ITGA9, Integrin_alpha2 domain-containing protein, Cavia porcellus

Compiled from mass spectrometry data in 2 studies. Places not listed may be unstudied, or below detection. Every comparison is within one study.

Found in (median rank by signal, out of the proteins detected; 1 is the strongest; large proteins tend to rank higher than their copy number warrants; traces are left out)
sclera | no. 1500 of 6100 (1 study)
choroid | no. 2500 of 6700 (1 study)

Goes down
aortic constriction plus isoproterenol heart failure vs sham control — left ventricle free wall of guinea pig hearts — 1.3x (n=4)